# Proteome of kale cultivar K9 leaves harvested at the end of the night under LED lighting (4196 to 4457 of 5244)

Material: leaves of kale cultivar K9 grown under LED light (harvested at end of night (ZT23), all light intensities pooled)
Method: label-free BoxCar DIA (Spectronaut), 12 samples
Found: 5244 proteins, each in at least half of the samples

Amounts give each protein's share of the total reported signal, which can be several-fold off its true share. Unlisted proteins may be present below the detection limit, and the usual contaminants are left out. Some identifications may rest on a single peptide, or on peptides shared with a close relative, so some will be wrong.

4196. A0A0D3BFT2 – Ribosomal_S10 domain-containing protein: 8.1 ppm
4197. A0A0D3BPI0 – Uncharacterized protein: 8.1 ppm
4198. A0A0D3AA22 – NB-ARC domain-containing protein: 8.1 ppm, detected in 10 of 12
4199. A0A0D3D170 – Protein kinase domain-containing protein: 8 ppm
4200. A0A0D3BTT6 – Phosphopyruvate hydratase: 8 ppm
4201. A0A0D3C0L4 – NAB domain-containing protein: 8 ppm, detected in 11 of 12
4202. A0A0D3CIG7 – Phosphatidylinositol-3,4,5-trisphosphate 3-phosphatase: 8 ppm
4203. A0A0D3E9Q0 – Quinolinate synthase: 8 ppm
4204. A0A0D3DA49 – H15 domain-containing protein: 8 ppm
4205. A0A0D3BFU2 – Uncharacterized protein: 8 ppm
4206. A0A0D3A3Z8 – Methyltransferase: 8 ppm
4207. A0A0D3ECG2 – Uncharacterized protein: 8 ppm, detected in 9 of 12
4208. A0A0D3BQE4 – Peroxisomal nicotinamide adenine dinucleotide carrier: 8 ppm, detected in 11 of 12
4209. A0A0D3E0V4 – 60S ribosomal protein L13a: 7.9 ppm, detected in 11 of 12
4210. A0A0D3BDT3 – DYW_deaminase domain-containing protein: 7.9 ppm, detected in 11 of 12
4211. A0A0D3C361 – Trigger_N domain-containing protein: 7.9 ppm, detected in 9 of 12
4212. A0A0D3BKK9 – Uncharacterized protein: 7.9 ppm
4213. A0A0D3DH19 – F-box domain-containing protein: 7.9 ppm, detected in 7 of 12
4214. A0A0D3CQS2 – IENR2 domain-containing protein: 7.9 ppm
4215. A0A0D3CLM8 – RNA helicase: 7.9 ppm
4216. A0A0D3AUJ0 – DNA helicase: 7.8 ppm
4217. A0A0D3BL69 – O-methyltransferase domain-containing protein: 7.8 ppm, detected in 7 of 12
4218. A0A0D3B9U3 – ADP-ribosyl cyclase/cyclic ADP-ribose hydrolase: 7.8 ppm, detected in 10 of 12
4219. A0A0D3AVE4 – Knot1 domain-containing protein: 7.8 ppm
4220. A0A0D3DNK0 – PUA domain-containing protein: 7.8 ppm
4221. A0A0D3CJG5 – CG-1 domain-containing protein: 7.8 ppm
4222. A0A0D3DXA2 – CRAL-TRIO domain-containing protein: 7.8 ppm
4223. A0A0D2ZV61 – Uncharacterized protein: 7.8 ppm, detected in 8 of 12
4224. A0A0D3A402 – GBF-interacting protein 1 N-terminal domain-containing protein: 7.8 ppm, detected in 6 of 12
4225. A0A0D3DNZ7 – PPDK_N domain-containing protein: 7.8 ppm
4226. A0A0D3CHI2 – BPL/LPL catalytic domain-containing protein: 7.8 ppm
4227. A0A0D3BW74 – NAD(P)-bd_dom domain-containing protein: 7.8 ppm
4228. A0A0D3D4U6 – Hexosyltransferase: 7.8 ppm, detected in 8 of 12
4229. A0A0D3DH95 – Phytocyanin domain-containing protein: 7.8 ppm
4230. A0A0D3E9J9 – Exo84_C domain-containing protein: 7.8 ppm
4231. A0A0D3AL91 – Malate dehydrogenase: 7.8 ppm, detected in 7 of 12
4232. A0A0D3AX65 – Protein MON2 homolog: 7.7 ppm
4233. A0A0D3A282 – Protein phosphatase: 7.7 ppm
4234. A0A0D3E0N0 – Uncharacterized protein: 7.7 ppm, detected in 8 of 12
4235. A0A0D3CML0 – ACB domain-containing protein: 7.7 ppm
4236. MED20 – Mediator of RNA polymerase II transcription subunit 20: 7.7 ppm, detected in 10 of 12
4237. A0A0D3BS02 – CR-type domain-containing protein: 7.7 ppm
4238. A0A0D3BFZ7 – EF-hand domain-containing protein: 7.7 ppm, detected in 10 of 12
4239. A0A0D3CL24 – t-SNARE coiled-coil homology domain-containing protein: 7.7 ppm
4240. A0A0D3CVU3 – TPR_MLP1_2 domain-containing protein: 7.7 ppm, detected in 11 of 12
4241. A0A0D3E0I8 – Peroxidase: 7.7 ppm
4242. A0A0D3BMQ5 – Serine/threonine-protein phosphatase 2A 55 kDa regulatory subunit B: 7.7 ppm
4243. A0A0D3BGS7 – Peptidylprolyl isomerase: 7.7 ppm, detected in 9 of 12
4244. A0A0D3C424 – EF-hand domain-containing protein: 7.7 ppm
4245. A0A0D3BTR5 – Glycosyltransferase: 7.7 ppm, detected in 11 of 12
4246. A0A0D3DVJ0 – Protein-serine/threonine phosphatase: 7.7 ppm, detected in 10 of 12
4247. A0A0D3AHX9 – Importin N-terminal domain-containing protein: 7.7 ppm
4248. A0A0D3A2C0 – non-specific serine/threonine protein kinase: 7.6 ppm, detected in 11 of 12
4249. A0A0D3DAN4 – Uncharacterized protein: 7.6 ppm, detected in 10 of 12
4250. A0A0D3CMA8 – Rab proteins geranylgeranyltransferase component: 7.6 ppm, detected in 9 of 12
4251. A0A0D3BIM9 – Protein kinase domain-containing protein: 7.6 ppm
4252. A0A0D3CWZ5 – SET domain-containing protein: 7.6 ppm, detected in 8 of 12
4253. A0A0D3E110 – Cysteine synthase: 7.6 ppm
4254. A0A0D3AZK3 – Uncharacterized protein: 7.5 ppm
4255. A0A0D3CS58 – Myb-like domain-containing protein: 7.5 ppm
4256. A0A0D3CDY5 – RNase III domain-containing protein: 7.5 ppm, detected in 11 of 12
4257. A0A0D3E964 – Glycerophosphodiester phosphodiesterase: 7.5 ppm, detected in 9 of 12
4258. A0A0D3ALZ7 – Uncharacterized protein: 7.5 ppm
4259. A0A0D3A266 – CNNM transmembrane domain-containing protein: 7.5 ppm, detected in 11 of 12
4260. A0A0D3AIC5 – THO complex subunit 1: 7.5 ppm
4261. A0A0D3E0E3 – eRF1_1 domain-containing protein: 7.4 ppm
4262. A0A0D3AJI9 – LUC7 related protein: 7.4 ppm
4263. A0A0D3C703 – Pyruvate dehydrogenase E1 component subunit alpha: 7.4 ppm
4264. A0A0D3CIQ6 – Uncharacterized protein: 7.4 ppm
4265. A0A0D3AEZ0 – Anaphase-promoting complex subunit 4 WD40 domain-containing protein: 7.4 ppm, detected in 8 of 12
4266. A0A0D3C5N5 – Mitochondrial glycoprotein family protein: 7.4 ppm
4267. A0A0D3A498 – START domain-containing protein: 7.4 ppm, detected in 9 of 12
4268. A0A0D3B969 – BHLH domain-containing protein: 7.4 ppm
4269. A0A0D3DA01 – PB1 domain-containing protein: 7.4 ppm
4270. A0A0D3DJ62 – 3-hydroxyisobutyryl-CoA hydrolase: 7.4 ppm, detected in 11 of 12
4271. A0A0D3B0U4 – THUMP domain-containing protein: 7.4 ppm, detected in 11 of 12
4272. A0A0D3BH14 – SEC7 domain-containing protein: 7.3 ppm
4273. A0A0D3E7M3 – Signal peptide peptidase: 7.3 ppm
4274. A0A0D3E2E4 – Uncharacterized protein: 7.3 ppm
4275. A0A0D3EB66 – ATP-dependent RNA helicase: 7.3 ppm, detected in 8 of 12
4276. A0A0D3BDI2 – Terpene cyclase/mutase family member: 7.3 ppm
4277. A0A0D3BCI3 – alpha-1,2-Mannosidase: 7.3 ppm, detected in 9 of 12
4278. A0A0D3BJ64 – Amino_oxidase domain-containing protein: 7.3 ppm
4279. A0A0D3BSB8 – Single-stranded DNA binding protein Ssb-like OB fold domain-containing protein: 7.3 ppm
4280. A0A0D3CAQ3 – Glyceraldehyde-3-phosphate dehydrogenase: 7.3 ppm
4281. A0A0D3BEN1 – Serine carboxypeptidase S28 family protein: 7.3 ppm
4282. A0A0D3AJA2 – NAD(P)-bd_dom domain-containing protein: 7.2 ppm
4283. A0A0D3DS79 – Uncharacterized protein: 7.2 ppm
4284. A0A0D3D3F1 – ARID domain-containing protein: 7.2 ppm
4285. A0A0D3AD37 – WD_REPEATS_REGION domain-containing protein: 7.2 ppm, detected in 6 of 12
4286. A0A0D3AB36 – Protein kinase domain-containing protein: 7.2 ppm
4287. A0A0D3CUV7 – Guanosine nucleotide diphosphate dissociation inhibitor: 7.2 ppm
4288. A0A0D3B2Z9 – Mitochondrial outer membrane protein porin 4: 7.2 ppm
4289. A0A0D3EGR9 – Uncharacterized protein: 7.2 ppm
4290. A0A0D3DT03 – RING-type domain-containing protein: 7.2 ppm
4291. A0A0D3BRJ1 – 1,4-alpha-glucan branching enzyme: 7.2 ppm
4292. A0A0D3DX63 – MBD domain-containing protein: 7.1 ppm, detected in 11 of 12
4293. A0A0D3BMM1 – Protein kinase domain-containing protein: 7.1 ppm, detected in 8 of 12
4294. A0A0D3CIP3 – Phospholipase A-2-activating protein: 7.1 ppm
4295. A0A0D3BTG9 – RING-type domain-containing protein: 7.1 ppm, detected in 9 of 12
4296. A0A0D3CHC1 – Hydrophob_seed domain-containing protein: 7.1 ppm, detected in 9 of 12
4297. A0A0D3E208 – Putative heme chaperone: 7.1 ppm
4298. A0A0D2ZRF0 – Bromo domain-containing protein: 7 ppm, detected in 9 of 12
4299. A0A0D3AAX8 – dihydroxy-acid dehydratase: 7 ppm, detected in 8 of 12
4300. A0A0D3CEY3 – Obg-like ATPase 1: 7 ppm
4301. A0A0D3ACJ2 – Single-stranded DNA-binding protein: 7 ppm, detected in 10 of 12
4302. A0A0D3C960 – MHD domain-containing protein: 7 ppm
4303. A0A0D3B8T4 – AAA domain-containing protein: 7 ppm
4304. A0A0D3E843 – Allantoinase: 7 ppm
4305. A0A0D3BNZ2 – Import inner membrane translocase subunit: 7 ppm
4306. A0A0D3B4I1 – Uncharacterized protein: 7 ppm
4307. A0A0D3B9W3 – Pectin acetylesterase: 7 ppm
4308. A0A0D3B801 – NAC-A/B domain-containing protein: 7 ppm
4309. A0A0D3D0B8 – Uncharacterized protein: 7 ppm, detected in 9 of 12
4310. A0A0D2ZV79 – Uncharacterized protein: 7 ppm
4311. A0A0D3E276 – Protein BOLA2: 7 ppm, detected in 11 of 12
4312. A0A0D3AB32 – Protein TIC 22-like, chloroplastic: 7 ppm, detected in 10 of 12
4313. A0A0D3AF90 – MORF/ORRM1/DAG-like MORF domain-containing protein: 7 ppm
4314. A0A0D3CAX4 – all-trans-nonaprenyl-diphosphate synthase [geranylgeranyl-diphosphatespecific]: 6.9 ppm
4315. A0A0D3AE66 – Peptidase A1 domain-containing protein: 6.9 ppm
4316. A0A0D3B4Z1 – Glycine cleavage system H protein: 6.9 ppm, detected in 10 of 12
4317. A0A0D3E2S4 – SAC domain-containing protein: 6.9 ppm, detected in 11 of 12
4318. A0A0D3A355 – diacylglycerol kinase: 6.9 ppm
4319. A0A0D3EIC7 – E3 ubiquitin-protein ligase: 6.9 ppm
4320. A0A0D3EHC1 – E1 ubiquitin-activating enzyme: 6.9 ppm
4321. A0A0D3E204 – Metallophos domain-containing protein: 6.9 ppm
4322. A0A0D3C5N1 – WD_REPEATS_REGION domain-containing protein: 6.9 ppm
4323. A0A0D3B5D6 – Pentatricopeptide repeat-containing protein-mitochondrial domain-containing protein: 6.8 ppm
4324. A0A0D3CDG6 – CULLIN_2 domain-containing protein: 6.8 ppm
4325. A0A0D3C6C2 – Uncharacterized protein: 6.8 ppm, detected in 11 of 12
4326. A0A0D3BTI5 – Late embryogenesis abundant protein LEA-2 subgroup domain-containing protein: 6.8 ppm, detected in 11 of 12
4327. A0A0D3CIV0 – Histone deacetylase: 6.8 ppm
4328. A0A0D3AKJ8 – NPL domain-containing protein: 6.8 ppm
4329. A0A0D3DLK3 – Serine decarboxylase: 6.8 ppm
4330. A0A0D3AT01 – Uncharacterized protein: 6.8 ppm, detected in 8 of 12
4331. A0A0D3DSR4 – NYN domain-containing protein: 6.8 ppm, detected in 11 of 12
4332. A0A0D3CYA3 – Isocitrate dehydrogenase: 6.8 ppm
4333. A0A0D3DQQ5 – Eukaryotic translation initiation factor 5B: 6.7 ppm, detected in 11 of 12
4334. A0A0D3EEQ1 – TPT domain-containing protein: 6.7 ppm
4335. A0A0D3DBR3 – Glucose-1-phosphate adenylyltransferase: 6.7 ppm, detected in 11 of 12
4336. A0A0D3A177 – Formamidase: 6.7 ppm
4337. A0A0D3BVI2 – Uncharacterized protein: 6.7 ppm, detected in 9 of 12
4338. A0A0D3BGU1 – WHy domain-containing protein: 6.7 ppm
4339. A0A0D3CHH9 – Serine/threonine protein phosphatase 2A regulatory subunit: 6.7 ppm, detected in 8 of 12
4340. A0A0D3DXW1 – Seryl-tRNA synthetase: 6.7 ppm
4341. A0A0D3D3L4 – IF3_N domain-containing protein: 6.7 ppm
4342. A0A0D3CSP8 – Peptidase_M50 domain-containing protein: 6.7 ppm
4343. A0A0D3ECA7 – Lipocln_cytosolic_FA-bd_dom domain-containing protein: 6.7 ppm, detected in 6 of 12
4344. A0A0D3DH15 – Carboxypeptidase: 6.7 ppm, detected in 11 of 12
4345. A0A0D3AZZ4 – LETM1 domain-containing protein: 6.7 ppm
4346. A0A0D3DSG0 – Vacuolar protein sorting-associated protein 35: 6.7 ppm
4347. A0A0D3DHJ6 – RuBisCO large subunit-binding protein subunit beta, chloroplastic: 6.7 ppm, detected in 10 of 12
4348. A0A0D3DD89 – Cleavage and polyadenylation specificity factor subunit 2: 6.7 ppm
4349. A0A0D3B8W3 – DNA replication licensing factor MCM7: 6.6 ppm
4350. A0A0D3C8Q0 – Importin subunit alpha: 6.6 ppm, detected in 8 of 12
4351. A0A0D3BR48 – MADS-box domain-containing protein: 6.6 ppm
4352. A0A0D3E0Y3 – Prefoldin subunit 3: 6.6 ppm, detected in 11 of 12
4353. A0A0D2ZQE0 – Protein kinase domain-containing protein: 6.6 ppm, detected in 9 of 12
4354. A0A0D3EDI4 – Non-specific serine/threonine protein kinase: 6.6 ppm
4355. A0A0D3CVW2 – mRNA decay factor PAT1 domain-containing protein: 6.6 ppm, detected in 11 of 12
4356. A0A0D3DVK7 – Eukaryotic translation initiation factor 3 subunit B: 6.5 ppm
4357. A0A0D3BRM8 – Peptidyl-prolyl cis-trans isomerase: 6.5 ppm, detected in 11 of 12
4358. A0A0D3AN10 – Alpha-taxilin: 6.5 ppm, detected in 11 of 12
4359. A0A0D3A512 – Peroxidase: 6.5 ppm, detected in 11 of 12
4360. A0A0D3CV10 – MSP domain-containing protein: 6.5 ppm
4361. A0A0D2ZSA8 – DUF1279 domain-containing protein: 6.5 ppm
4362. A0A0D3E4N7 – SWIRM domain-containing protein: 6.5 ppm
4363. A0A0D3C2T9 – PUM-HD domain-containing protein: 6.5 ppm
4364. A0A0D3CPY0 – Trafficking protein particle complex subunit: 6.5 ppm, detected in 11 of 12
4365. A0A0D2ZRV0 – Neprosin PEP catalytic domain-containing protein: 6.5 ppm
4366. A0A0D3BMC3 – Mitochondrial ATP synthase subunit G protein: 6.5 ppm
4367. A0A0D3CCV8 – J domain-containing protein: 6.5 ppm, detected in 11 of 12
4368. A0A0D3DAZ5 – Pyruvate decarboxylase: 6.5 ppm
4369. A0A0D3EF66 – PMR5N domain-containing protein: 6.5 ppm
4370. A0A0D3AZ77 – Pept_C1 domain-containing protein: 6.4 ppm, detected in 8 of 12
4371. A0A0D3DPK8 – Purple acid phosphatase: 6.4 ppm
4372. A0A0D3B5W0 – Uncharacterized protein: 6.4 ppm, detected in 11 of 12
4373. A0A0D3AFQ0 – AB hydrolase-1 domain-containing protein: 6.4 ppm
4374. A0A0D3AZ98 – PRA1 family protein: 6.4 ppm
4375. A0A0D3CRL5 – ATP synthase subunit epsilon, mitochondrial: 6.4 ppm, detected in 10 of 12
4376. A0A0D3BZ99 – Protein kinase domain-containing protein: 6.4 ppm
4377. A0A0D3DDJ0 – t-SNARE coiled-coil homology domain-containing protein: 6.4 ppm
4378. A0A0D3E5C0 – Phosphatidylinositol 3-kinase: 6.4 ppm
4379. A0A0D3D2G6 – SpoU_sub_bind domain-containing protein: 6.4 ppm, detected in 8 of 12
4380. A0A0D3BMI5 – tRNA-5-taurinomethyluridine 2-sulfurtransferase: 6.4 ppm
4381. A0A0D3EAI1 – PP2A regulatory subunit TAP46: 6.4 ppm
4382. A0A0D3CFP2 – DNA-binding protein: 6.4 ppm, detected in 10 of 12
4383. A0A0D3CRK2 – RWD domain-containing protein: 6.4 ppm, detected in 10 of 12
4384. A0A0D2ZZ97 – Dehydrin: 6.3 ppm
4385. A0A0D3BHJ0 – FAS1 domain-containing protein: 6.3 ppm
4386. A0A0D3DJE9 – Uncharacterized protein: 6.3 ppm, detected in 9 of 12
4387. A0A0D2ZUX6 – Serine carboxypeptidase S28 family protein: 6.3 ppm, detected in 11 of 12
4388. A0A0D3EB74 – F-box domain-containing protein: 6.3 ppm, detected in 8 of 12
4389. A0A0D3B783 – Histone H2B: 6.3 ppm, detected in 9 of 12
4390. A0A0D3AIT1 – GRAM domain-containing protein: 6.3 ppm
4391. A0A0D3CXX9 – Glyco_transf_20 domain-containing protein: 6.3 ppm, detected in 11 of 12
4392. A0A0D3D3F8 – AP complex subunit sigma: 6.3 ppm, detected in 11 of 12
4393. A0A0D3BZ32 – Acyl-[acyl-carrier-protein] hydrolase: 6.3 ppm
4394. A0A0D3D0A7 – Nucleoporin protein Ndc1-Nup: 6.3 ppm, detected in 9 of 12
4395. A0A0D3B8G4 – Uncharacterized protein: 6.2 ppm, detected in 11 of 12
4396. A0A0D3B5P5 – Ethanolamine-phosphate cytidylyltransferase: 6.2 ppm, detected in 6 of 12
4397. A0A0D3E5G5 – DUF569 domain-containing protein: 6.2 ppm
4398. A0A0D3DVN4 – 40S ribosomal protein SA: 6.2 ppm
4399. A0A0D3AUC4 – Disease resistance R13L4/SHOC-2-like LRR domain-containing protein: 6.2 ppm, detected in 10 of 12
4400. A0A0D3BNS4 – Fiber protein Fb11: 6.2 ppm
4401. A0A0D3AAJ3 – Cleavage and polyadenylation specificity factor subunit 3-I: 6.1 ppm
4402. A0A0D3C4F1 – Ureidoglycolate hydrolase: 6.1 ppm
4403. A0A0D3BI87 – THO complex subunit 2: 6.1 ppm
4404. A0A0D3C664 – 4-hydroxy-tetrahydrodipicolinate reductase: 6.1 ppm
4405. A0A0D2ZSH7 – Cytochrome P450: 6.1 ppm
4406. A0A0D3DHD0 – LisH domain-containing protein: 6.1 ppm
4407. A0A0D3CSC2 – Uncharacterized protein: 6.1 ppm, detected in 7 of 12
4408. A0A0D2ZSD9 – NIF system FeS cluster assembly NifU C-terminal domain-containing protein: 6.1 ppm, detected in 11 of 12
4409. A0A0D3DAT8 – Protein CHUP1, chloroplastic: 6.1 ppm
4410. A0A0D3A3Q9 – Photosystem II reaction center Psb28 protein: 6.1 ppm
4411. A0A0D3DL43 – Chloride channel protein: 6.1 ppm
4412. A0A0D3CIA6 – YGGT family protein: 6.1 ppm, detected in 10 of 12
4413. A0A0D3AB35 – Kinesin motor domain-containing protein: 6.1 ppm
4414. A0A0D3D5S9 – Cation chloride cotransporter: 6 ppm, detected in 11 of 12
4415. A0A0D3DHI3 – Aldo_ket_red domain-containing protein: 6 ppm, detected in 9 of 12
4416. A0A0D3CIX1 – C2 domain-containing protein: 6 ppm
4417. A0A0D3CBV9 – Protein MULTIPLE CHLOROPLAST DIVISION SITE 1: 6 ppm
4418. A0A0D3AF64 – Translation initiation factor eIF2B subunit beta: 6 ppm
4419. A0A0D3E619 – RRM domain-containing protein: 5.9 ppm
4420. A0A0D3BJK8 – TPR_REGION domain-containing protein: 5.9 ppm
4421. A0A0D3AEK7 – Cytochrome b-c1 complex subunit 8: 5.9 ppm
4422. A0A0D3AYX8 – Formin-like protein: 5.9 ppm, detected in 9 of 12
4423. A0A0D3E6J3 – Uncharacterized protein: 5.9 ppm, detected in 10 of 12
4424. A0A0D3E379 – Glyco_transf_20 domain-containing protein: 5.9 ppm, detected in 11 of 12
4425. A0A0D3DIN0 – BSD domain-containing protein: 5.9 ppm, detected in 9 of 12
4426. A0A0D3A5S8 – Cellulose synthase-like protein G3: 5.8 ppm
4427. A0A0D3AXF9 – Protein kinase domain-containing protein: 5.8 ppm
4428. A0A0D3B1Z6 – Dolichyl-diphosphooligosaccharide--protein glycotransferase: 5.8 ppm, detected in 10 of 12
4429. A0A0D3D2M9 – Nucleosome assembly protein: 5.8 ppm
4430. A0A0D3DXA4 – Semialdhyde_dhC domain-containing protein: 5.8 ppm, detected in 9 of 12
4431. A0A0D3A0V7 – V-type proton ATPase subunit a: 5.8 ppm
4432. A0A0D3C365 – Protein kinase domain-containing protein: 5.8 ppm, detected in 11 of 12
4433. A0A0D3DI06 – CNH domain-containing protein: 5.8 ppm, detected in 11 of 12
4434. A0A0D3B264 – Chlororespiratory reduction 42: 5.8 ppm
4435. A0A0D3CJN9 – Ribonuclease Z: 5.8 ppm, detected in 8 of 12
4436. A0A0D3CGK5 – DUF5311 domain-containing protein: 5.8 ppm
4437. A0A0D3DZN0 – Beta-amylase: 5.8 ppm
4438. A0A0D3AP44 – WIT1/2 N-terminal helical bundle domain-containing protein: 5.7 ppm, detected in 10 of 12
4439. A0A0D3BN07 – Lipase_GDSL domain-containing protein: 5.7 ppm, detected in 11 of 12
4440. A0A0D3DV31 – CP12 domain-containing protein: 5.7 ppm
4441. A0A0D3B8G5 – Peptide-methionine (R)-S-oxide reductase: 5.7 ppm, detected in 6 of 12
4442. A0A0D3DNW4 – 3-oxoacyl-[acyl-carrier-protein] reductase: 5.7 ppm, detected in 8 of 12
4443. A0A0D3E313 – Uncharacterized protein: 5.7 ppm
4444. A0A0D3BQ92 – Protein kinase domain-containing protein: 5.7 ppm, detected in 6 of 12
4445. A0A0D3AJ42 – HMA domain-containing protein: 5.7 ppm, detected in 11 of 12
4446. A0A0D3BI34 – DFDF domain-containing protein: 5.7 ppm
4447. A0A0D3ECD9 – PX domain-containing protein: 5.7 ppm, detected in 10 of 12
4448. A0A0D3CF83 – Conserved oligomeric Golgi complex subunit 6: 5.7 ppm
4449. A0A0D3DP87 – Uncharacterized protein: 5.6 ppm
4450. A0A0D3CY36 – Mannosyl-oligosaccharide glucosidase: 5.6 ppm
4451. A0A0D3DIE3 – CRM domain-containing protein: 5.6 ppm
4452. A0A0D3A242 – DJ-1/PfpI domain-containing protein: 5.6 ppm
4453. A0A0D3AFY0 – Replication protein A C-terminal domain-containing protein: 5.6 ppm, detected in 11 of 12
4454. A0A0D3B7W7 – RNA helicase: 5.6 ppm
4455. A0A0D3AE41 – Protein Iojap, chloroplastic: 5.6 ppm, detected in 8 of 12
4456. A0A0D3C741 – Pentacotripeptide-repeat region of PRORP domain-containing protein: 5.6 ppm
4457. A0A0D3ALW2 – DEK_C domain-containing protein: 5.5 ppm